## Cardiomyopathy associated protein 1 (XIRP1), Bos taurus [E1AXU0]

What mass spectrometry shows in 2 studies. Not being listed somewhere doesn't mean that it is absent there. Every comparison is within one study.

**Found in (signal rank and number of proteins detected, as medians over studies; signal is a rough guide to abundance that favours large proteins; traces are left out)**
* longissimus thoracis muscle: rank 230 of 600 (1 study)
* myoblasts: rank 3400 of 4800 (1 study)

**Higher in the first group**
* conventional differentiation medium vs undifferentiated myoblasts in myoblast medium — primary bovine myoblast lines derived from skeletal muscle and expanded in culture — 3.7x (n=2)